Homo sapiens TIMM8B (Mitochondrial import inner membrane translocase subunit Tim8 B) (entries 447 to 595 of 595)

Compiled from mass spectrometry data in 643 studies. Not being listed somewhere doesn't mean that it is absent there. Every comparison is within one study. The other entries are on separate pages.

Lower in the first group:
human cerebral organoids derived from stem cells | day 25 vs day 0 of differentiation | 1.8-fold (n=4)
human cerebral organoids derived from stem cells | day 43 vs day 0 of differentiation | 2.3-fold (n=4)
human cerebral organoids derived from stem cells | day 70 vs day 0 of differentiation | 2.5-fold (n=4)
human cerebral organoids derived from stem cells | day 120 vs day 0 of differentiation | 2.5-fold (n=4)
colorectal cancer patient-derived organoid cells expanded in culture | interferon gamma (600 ng/ml, 48 h) vs DMSO vehicle control | 1.5-fold (n=3)
10-week cortical organoids differentiated from human induced pluripotent stem cells vs human induced pluripotent stem cells (UCLiOO017-A-1 line) | cortical organoids (IDMA medium) vs undifferentiated iPSCs | quantified only in iPSC (n=3)
cultured human cells | covalent PIN1 inhibitor CL41 vs DMSO | 2.2-fold (n=2)
cultured human cells | covalent PIN1 inhibitor CL71 vs DMSO | 1.6-fold (n=2)
cultured human cells | covalent PIN1 inhibitor CL74 vs DMSO | 1.5-fold (n=2)
cultured human cells (FamC set) | Torin vs DMSO | 2-fold (n=4)
cultured human cells (FamB set) | Torin plus ATR inhibitor vs Torin alone | 1.4-fold (n=4)
human neural stem cells differentiated in culture for 14 days vs human neural stem cells in culture | 14 days of differentiation (PBS) vs undifferentiated | 3.4-fold (n=3)
embryoid bodies differentiated from human hi12 iPSCs vs human hi12 induced pluripotent stem cells | embryoid bodies vs iPSCs | 1.4-fold (n=3)
embryoid bodies differentiated from human H9 embryonic stem cells vs human H9 embryonic stem cells | embryoid body differentiation vs undifferentiated stem cells | 1.3-fold (n=3)
FACS-sorted erythroid cells from in vitro differentiation of human CD34+ hematopoietic stem and progenitor cells | polychromatophilic stage vs late basophilic stage | 1.7-fold (n=4)
FACS-sorted erythroid cells from in vitro differentiation of human CD34+ hematopoietic stem and progenitor cells | orthochromatic stage vs polychromatophilic stage | 1.8-fold (n=4)
human gingival fibroblasts cultured in vitro | HSV-1 infection 36 h vs 0 h | 1.5-fold (n=3)
human gingival fibroblasts cultured in vitro | HSV-1 infection 72 h vs 0 h | 1.7-fold (n=3)
cytosolic fraction of human HEK293 cells | Tim8b knockout vs wild type, both untreated | quantified only in WT untreated (n=3)
human HEK293 cells | Tim8b knockout vs wild type, both untreated | quantified only in WT untreated (n=3)
human HEK293 Flp-In T-REx cells | ATP5MG-tFT expression vs no fusion protein | 1.9-fold (n=4)
human HEK293 Flp-In T-REx cells | ATP5MG-tFT vs ILE-Deg-tFT expression | 1.5-fold (n=4)
human HEK293 cells | BI03058451 (1 µM, 24 h) vs DMSO | 7.2-fold (n=3)
human HEK293 cells | cycloheximide (100 µg/ml, 24 h) vs DMSO | 6.7-fold (n=3)
human HEK293 cells | CC-885 (1 µM, 24 h) vs DMSO | 5.7-fold (n=3)
human HEK293 cells | COX6B1 knockout vs wild type | 2.3-fold (n=3)
human HEK293 cells | ATP5F1B knockout vs wild type | 1.9-fold (n=3)
human HEK293 cells | SDHA knockout vs control | 1.8-fold (n=3)
human HEK293T cells | chronic heat stress 39 °C for 1 day vs 37 °C, Hsp90α knockout | 1.7-fold (n=3)
human HEK293T cells | chronic heat stress 39 °C for 4 days vs 37 °C, Hsp90α knockout | 1.9-fold (n=3)
human HEK293T cells | chronic heat stress 39 °C for 1 day vs 37 °C, Hsp90β knockout | 1.7-fold (n=3)
human HEK293T cells | chronic heat stress 39 °C for 4 days vs 37 °C, Hsp90β knockout | 2-fold (n=3)
human HEK293T cells | MG132 vs DMSO in complete medium | 2.7-fold (n=4)
human HEK293T cells | MLN4924 vs DMSO in complete medium | 1.6-fold (n=4)
human HEK293T cells | MG132 vs DMSO in cysteine-free medium | 2.3-fold (n=4)
human HEK293T cells | MLN4924 vs DMSO in cysteine-free medium | 1.5-fold (n=4)
immature hepatocytes (day 16 of differentiation) derived from human embryonic stem cells | HNF4A DNA-binding domain deletion vs wild type, at day 16 | 2.2-fold (n=4)
human HepG2 hepatoma cells | acetaminophen vs DMSO vehicle | 1.9-fold (n=3)
human HepG2 hepatoma cells | diclofenac vs DMSO vehicle | 2-fold (n=3)
human HepG2 cells | simvastatin (25 µM, 48 h) vs vehicle control | quantified only in control (n=3, technical repeats)
human HL-60 clone 15 cells | sodium butyrate (0.5 mM, 5 days) vs undifferentiated | 2.3-fold (n=4)
human HL-60 clone 15 cells | sodium butyrate plus IL-5 (5 days) vs undifferentiated | 2.3-fold (n=4)
human hTERT RPE-1 retinal pigment epithelial cells | ionizing radiation-induced senescence vs proliferating cells | 2.4-fold (n=4)
human Huh7 hepatoma cells | MERS-CoV infection (24 h) vs mock | 1.4-fold (n=3)
proliferative early-passage human IMR90 lung fibroblasts | serum starvation (0.01% FBS, 1 day) vs complete medium | 1.8-fold (n=3)
induced hepatocytes differentiated from human iPSCs in culture vs human induced pluripotent stem cells | induced hepatocytes vs iPSCs, both control | 2.7-fold (n=5)
human hiPSC-derived Ngn2-induced neurons vs human hiPSCs | Ngn2-induced neurons (18 days) vs hiPSCs | 6.7-fold (n=2)
human iPSC-derived NGN2-induced glutamatergic neurons | differentiation time point 10 vs time point 1 | 3.6-fold (n=2)
day-12 induced neurons derived from human H9 embryonic stem cells | ATG12 knockout vs wild type | 1.8-fold (n=3)
human iPSC-derived cells carrying doxycycline-inducible NGN2, cultured feeder-free | day 7 of neuronal induction vs undifferentiated iPSCs | 7-fold (n=3)
human iPSC-derived cells carrying doxycycline-inducible NGN2, cultured feeder-free | day 14 of neuronal induction vs undifferentiated iPSCs | 13-fold (n=3)
human iPSC-derived cardiomyocytes | day 60 vs day 5 of maturation, cTnC D65A mutant | quantified only in D65A day 5 (n=3)
human iPSC-derived macrophages (KOLF2 line) differentiated in culture | LPS (24 h) vs unstimulated | 1.7-fold (n=3)
human NGN3-inducible iPSC-derived neurons (NGN3m line) differentiated in culture | day 3 vs day 0 of doxycycline-induced NGN3 differentiation | 2.7-fold (n=3)
human NGN3-inducible iPSC-derived neurons (NGN3m line) differentiated in culture | day 5 vs day 0 of doxycycline-induced NGN3 differentiation | 2.1-fold (n=3)
human jejunal enteroids derived from adult stem cells | apical-out suspension culture vs Matrigel culture, both in differentiation medium for 6 days | 1.7-fold (n=4)
human JeKo-1 mantle cell lymphoma cells with CRISPR activation | CTL019 CAR-T cells (3 days) vs no CAR-T cells, non-targeting control | 1.7-fold (n=3)
lysosomes isolated by Lyso-IP from human K562 CRISPRi cells (total lysosomal extract) | ATP6V1E1 knockdown vs non-targeting control | 1.7-fold (n=3)
human K562 cells stably transduced with a lentiviral vector | LIN28A overexpression vs empty vector | 1.3-fold (n=3)
iPSC-derived kidney organoids at day 20 of differentiation | hypoxia (1% O2, 48 h) vs normoxia at day 20 | 1.6-fold (n=4)
RIPA-soluble protein fraction of human liver tissue | severe alcohol-related hepatitis vs healthy liver | 2-fold (n=11)
RIPA-soluble protein fraction of human liver tissue | alcohol-related cirrhosis vs healthy liver | 2.2-fold (n=11)
human LUHMES cells differentiated towards neurons in culture | day 15 of differentiation vs day 0, wild type | 3.9-fold (n=3)
human LX2 hepatic stellate cells | A-83-01 vs no inhibitor, both with TGFb | 2.2-fold (n=3)
human MCF10A cells | TGF-β1 (10 days) vs untreated | 1.5-fold (n=2)
human MCF7 breast cancer cells | tamoxifen-resistant (TAMR) vs parental, both serum-starved and unstimulated | 1.7-fold (n=3)
human MDA-MB-231 triple-negative breast cancer cells | cisplatin-resistant vs cisplatin-sensitive | 1.6-fold (n=3)
human MDA-MB-231 breast cancer cells | CD44 siRNA knockdown vs control | 1.4-fold (n=3)
human MDA-MB-231 breast cancer cells | palbociclib (7 days) vs DMSO, in serum-containing medium | 1.9-fold (n=2)
human MDA-MB-231 breast cancer cells | palbociclib (7 days) vs DMSO, serum-free medium for the last 24 h | 1.5-fold (n=3)
human MOLM-14 acute myeloid leukemia cells | 100 nM crenolanib vs DMSO control | 1.4-fold (n=3)
human MOLM-14 acute myeloid leukemia cells | crenolanib plus HPI-1 combination vs DMSO control | 1.3-fold (n=3)
in vitro polarized macrophages derived from blood monocytes of healthy donors | M1 polarization (LPS + IFN-gamma) vs M2 polarization (IL-4 + IL-13) | 2.3-fold (n=3)
human iPSC-derived patterned motor neurons | differentiation time point 10 vs time point 1 | 2.6-fold (n=2)
human NCI-H1944 lung adenocarcinoma cells | IFN-γ (48 h) vs no IFN-γ, both with negative control siRNA | 1.7-fold (n=3)
human NCI-H1944 lung adenocarcinoma cells | IFN-γ (24 h) vs no IFN-γ, both with PTP4A1 siRNA | 1.3-fold (n=3)
human NCI-H1944 lung adenocarcinoma cells | IFN-γ (48 h) vs no IFN-γ, both with PTP4A1 siRNA | 1.5-fold (n=3)
human NCI-H510 small cell lung cancer cells with doxycycline-inducible ONECUT2 | ONECUT2 induction with doxycycline vs uninduced | 2-fold (n=4)
neural progenitor cells differentiated from human induced pluripotent stem cells vs human induced pluripotent stem cells | neural progenitor cells vs pluripotent stem cells | 3.2-fold (n=6)
3D neural stem cell spheroids derived from human SBAD2 iPSCs by neural induction vs human SBAD2 induced pluripotent stem cells | day 21 neural stem cells vs day 0 iPSCs | 2-fold (n=5)
human PaTu-8902 pancreatic cancer cells | 5 uM brequinar (24 h) vs DMSO | 1.3-fold (n=3)
primary proximal tubular epithelial cells cultured from human kidney | hypoxia (1% O2, 24 h) vs normoxia (20% O2, 24 h) | 1.3-fold (n=3)
human ReNcell neural stem cells differentiated into neurons | day 3 vs day 0 of neuronal induction, 2D culture | 2.3-fold (n=2)
human ReNcell neural stem cells differentiated into neurons | day 8 vs day 0 of neuronal induction, 2D culture | 2.9-fold (n=2)
human ReNcell neural stem cells differentiated into neurons | day 18 vs day 0 of neuronal induction, 2D culture | 2.2-fold (n=2)
human ReNcell neural stem cells differentiated into neurons | day 3 vs day 0 of neuronal induction, 3D culture | 2-fold (n=2); this study has 2 more such comparisons
human induced pluripotent stem cell-derived retinal pigment epithelium monolayers | 48 h after enzymatic dissociation vs undissociated monolayer | 1.4-fold (n=3)
human SH-SY5Y neuroblastoma cells | retinoic acid then retinoic acid plus TPA in 10% FBS for 6 days vs undifferentiated | 2.1-fold (n=3)
human pluripotent stem cells differentiating into cerebral organoids | 4 days vs 0 min of differentiation | 1.8-fold (n=4)
human pluripotent stem cells differentiating into cerebral organoids | 8 days vs 0 min of differentiation | 1.8-fold (n=4)
human U1 promonocytic cells latently infected with HIV-1 | prostratin vs untreated | 1.5-fold (n=3)
human U1 promonocytic cells latently infected with HIV-1 | DON vs untreated | 1.9-fold (n=3)
human U1 promonocytic cells latently infected with HIV-1 | DON plus prostratin vs untreated | 2-fold (n=3)
human U251 glioblastoma cells under continuous temozolomide treatment | temozolomide for 3 days vs untreated | 1.9-fold (n=5)
human U251 glioblastoma cells under continuous temozolomide treatment | temozolomide for 6 days vs untreated | 2.7-fold (n=5)
human U251 glioblastoma cells under continuous temozolomide treatment | temozolomide for 10 days vs untreated | 2.6-fold (n=5)
human U2OS cells | Bardoxolone vs DMSO | 1.6-fold (n=4)
human U937 promonocytic cells | prostratin vs untreated | 1.6-fold (n=3)
human U937 promonocytic cells | DON vs untreated | 2.6-fold (n=3)
human U937 promonocytic cells | DON plus prostratin vs untreated | 2.4-fold (n=3)

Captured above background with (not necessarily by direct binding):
anti-FLAG pull-downs from human 293 cells transfected with FLAG-AK2 vs anti-FLAG pull-downs from human 293 cells transfected with empty vector | FLAG-AK2 pull-down vs empty vector pull-down, both SDA crosslinked in cells | 10-fold (n=3)
anti-FLAG pull-downs from human BT-12 atypical teratoid rhabdoid tumor cells | 3xFLAG-AMBRA1 pull-down vs 3xFLAG alone | 2.8-fold (n=5)
anti-FLAG pull-downs from human BT-12 atypical teratoid rhabdoid tumor cells | 3xFLAG-AMBRA1 pull-down vs 3xFLAG alone, both with pevonedistat | 2.2-fold (n=5)
anti-FLAG pull-downs from human BT-16 atypical teratoid rhabdoid tumor cells | 3xFLAG-AMBRA1 pull-down vs 3xFLAG alone | 2.6-fold (n=5)
anti-FLAG pull-downs from human BT-16 atypical teratoid rhabdoid tumor cells | 3xFLAG-AMBRA1 pull-down vs 3xFLAG alone, both with pevonedistat | 2.4-fold (n=5)
anti-FLAG pull-downs from human CHLA-06 atypical teratoid rhabdoid tumor cells | 3xFLAG-AMBRA1 pull-down vs 3xFLAG alone, both with pevonedistat | 2.2-fold (n=5)
anti-FLAG pull-downs from human cells expressing FLAG-tagged constructs | RP11-433J24.5 microprotein pull-down vs FLAG control | 12-fold (n=3)
RNA pull-downs from nuclear extract of human cultured cells | modified AMANZI A RNA pull-down vs sense control RNA pull-down | quantified only in AMANZI A modified (n=3)
RNA pull-downs from nuclear extract of human cultured cells | unmodified AMANZI A RNA pull-down vs sense control RNA pull-down | quantified only in AMANZI A unmodified (n=3)
affinity enrichments from human HEK293 cell extracts | ubiquitin bait vs empty beads | 34-fold (n=3)
affinity enrichments from human HEK293 cell extracts | pS65-ubiquitin bait vs empty beads | 12-fold (n=3)
affinity enrichments from human HEK293 cell extracts | non-hydrolyzable pS65-ubiquitin bait vs empty beads | 14-fold (n=3)
anti-FLAG pull-downs from human HEK293 cells transfected with FLAG-tagged constructs | FLAG-POLR3B wild type pull-down vs empty FLAG vector, both with riluzole | quantified only in WT riluzole (n=3)
anti-FLAG pull-downs from human HEK293 cells transfected with FLAG-tagged constructs | FLAG-POLR3B R103H pull-down vs empty FLAG vector, both with riluzole | quantified only in R103H riluzole (n=3)
anti-FLAG pull-downs from human HEK293 cells transfected with FLAG-tagged constructs | FLAG-POLR3B wild type pull-down vs empty FLAG vector, 11 h | 2.8-fold (n=3)
anti-FLAG pull-downs of mitochondria from human HEK293 Flp-In T-REx cells | FLAG-TOM20 pull-down vs control pull-down | 4.5-fold (n=4)
Strep pull-downs from human HEK Flp-In T-REx cells expressing MIA40-Strep vs Strep pull-downs from human HEK Flp-In T-REx cells expressing no bait (mock) | MIA40-Strep pull-down vs mock control pull-down | quantified only in MIA40-Strep (n=8)
Halo-tag affinity purifications from transiently transfected human 293T cells | Halo-SAP25 1-200 pull-down vs Halo alone | quantified only in SAP25 1-200 (n=2)
Halo-tag affinity purifications from transiently transfected human 293T cells | Halo-SAP25 del110-119 pull-down vs Halo alone | quantified only in SAP25 del110-119 (n=3)
Halo-tag affinity purifications from transiently transfected human 293T cells | Halo-SAP25 del21-40 pull-down vs Halo alone | quantified only in SAP25 del21-40 (n=3)
anti-FLAG pull-downs from human HEK293T cells | PPP1CA-FLAG pull-down (non-targeting siRNA) vs empty FLAG vector | quantified only in PPP1CA siCTRL (n=3)
anti-FLAG pull-downs from human HEK293T cells | PPP1CA-FLAG pull-down (URI1 siRNA) vs empty FLAG vector | quantified only in PPP1CA siURI1 (n=3)
Strep-Tactin pull-downs from human HEK293T cell lysate | ubiquitin pull-down vs empty beads | 38-fold (n=3)
Strep-Tactin pull-downs from human HEK293T whole cell extract | Strep-tagged ubiquitin pull-down vs empty beads | 6.7-fold (n=3)
anti-GFP pull-downs from human HEK293T cells transiently expressing GFP-fusion proteins | GFP-TRIB2 pull-down vs GFP alone | 17-fold (n=3)
probe-labelled, click-enriched proteins from human HEK293T cells overexpressing ZDHHC7 | ZDHHC7(L57G) vs wild-type ZDHHC7, both labelled with 20-Bz probe | 2-fold (n=4)
anti-FLAG pull-downs from mitochondria of human HEK293T cells | TOMM22-FLAG pull-down vs empty vector pull-down | 2.5-fold (n=4)
anti-FLAG pull-downs from mitochondria of human HEK293T cells | TOMM22-FLAG pull-down vs empty vector pull-down, both after tBu-PhoX crosslinking | 8.4-fold (n=5)
RNA bait pull-downs on oligo(dT) beads from human HEK293T cell lysate | Pt1 RNA bait pull-down vs scrambled RNA bait pull-down | 2.1-fold (n=3)
anti-His pull-downs from human HEK293T Flp-In T-REx cells after DSP cross-linking and digitonin lysis | AFG3L2-His pull-down vs cells without His-tagged bait | 6.5-fold (n=4)
anti-His pull-downs from human HEK293T Flp-In T-REx cells after DSP cross-linking and digitonin lysis | AFG3L2 E408Q-His pull-down vs cells without His-tagged bait | 6.5-fold (n=4)
lysates of interferon-treated, differentiated HBV-replicating HepG2H1.3 cells, pulled down with streptavidin beads | single-stranded DNA oligomer 035 pull-down vs beads only | quantified only in ssDNA 035 (n=4)
anti-HA pull-downs from human HT29 colorectal cancer cells with doxycycline-induced transgene | POU5F1B-HA pull-down vs GFP control | 3.2-fold (n=3)
StrepTactin pull-downs from in vitro translation reactions in rabbit reticulocyte lysate | TwinStrep-CCT3 vs 3xFLAG-CCT3, StrepTactin pull-downs | quantified only in CCT3 bait (n=3)
anti-GFP pull-downs from human THP-1 monocytic cells | hnRNPM-GFP pull-down vs GFP alone | quantified only in hnRNPM-GFP (n=4)
anti-ARID1A co-immunoprecipitations from human UROtsa urothelial cells | ARID1A antibody pull-down vs IgG control | quantified only in ARID1A IP (n=3)

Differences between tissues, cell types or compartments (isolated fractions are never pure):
Homo sapiens CD4+ T cells | membrane/organelle fraction vs cytosol, resting cells | 3.6-fold higher (n=3)
Homo sapiens cultured cells | nucleus vs cytoplasm in mock-infected cells | 2-fold higher (n=4)
Homo sapiens | fibroblasts vs iPSCs | 2.2-fold lower (n=3)
Homo sapiens | foreskin fibroblasts vs H9 embryonic stem cells | 1.6-fold lower (n=3)
Homo sapiens | foreskin fibroblasts vs HS980 embryonic stem cells | 1.4-fold lower (n=3)
Homo sapiens | hepatic stellate cells vs hepatocytes | 3.8-fold lower (n=3)
Homo sapiens | HT-29 cells vs iPSCs | 3.1-fold lower (n=3)
Homo sapiens | Huh-7 Lunet hepatoma cells vs HEK293 cells | 1.5-fold lower (n=4)
Homo sapiens | liver sinusoidal endothelial cells vs hepatocytes | 2.7-fold lower (n=3)
Homo sapiens | MCF-7 vs HEK293 cells | 12-fold lower (n=3)
Homo sapiens | hSYN1::dTomato+ neurons vs SOX2::EGFP+ progenitors at day 40 | 2.6-fold lower (n=3)
Homo sapiens | hSYN1::dTomato+ neurons vs SOX2::EGFP+ progenitors at day 90 | 1.7-fold higher (n=3)
Homo sapiens | SCC-25 cells vs HSC-6 cells | 2.8-fold lower (n=3)